**CALM2 Calmodulin in Ovis aries**

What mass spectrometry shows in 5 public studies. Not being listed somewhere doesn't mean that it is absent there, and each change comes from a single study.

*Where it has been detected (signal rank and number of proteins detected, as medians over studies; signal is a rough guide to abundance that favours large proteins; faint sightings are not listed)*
sperm [#50 of 580 (1 study)]
liver [#170 of 4100 (2 studies, 160 to 170)]
lymphatic muscle cells [#96 of 770 (1 study)]

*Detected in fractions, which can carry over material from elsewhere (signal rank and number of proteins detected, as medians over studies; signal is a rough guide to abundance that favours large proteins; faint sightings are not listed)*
amniotic epithelial cells, microvesicle-depleted culture medium [#100 of 2100 (1 study)]
amniotic epithelial cells, culture medium [#220 of 2400 (1 study)]